**Vitis vinifera VIT_08s0007g00130 Heat shock cognate 70 kDa protein**

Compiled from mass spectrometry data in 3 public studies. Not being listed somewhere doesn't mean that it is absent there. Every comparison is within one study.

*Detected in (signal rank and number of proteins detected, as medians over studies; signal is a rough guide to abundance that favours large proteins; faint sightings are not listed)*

  leaf petiole (Vitis vinifera with Grapevine red blotch virus) — #560 of 4000 (1 study)
  berry skin (Vitis vinifera with Vitis berlandieri with Vitis riparia) — #310 of 1000 (1 study)
  berry skin (Vitis vinifera with Vitis labrusca) — #350 of 820 (1 study)
  berry mesocarp — #450 of 1400 (1 study)
  berry skin — #400 of 1000 (1 study)
  young leaf (Vitis vinifera with Grapevine red blotch virus) — #800 of 2400 (1 study)
  young leaf — #820 of 2400 (1 study)
  leaf petiole — #1100 of 3900 (1 study)
  leaf (Vitis vinifera with Grapevine red blotch virus) — #1100 of 3000 (1 study)
  leaf — #1200 of 2900 (1 study)

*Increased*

  leaf petioles of field-grown Gamay grapevines | Grapevine red blotch virus infection vs non-infected | 2.6-fold (n=3)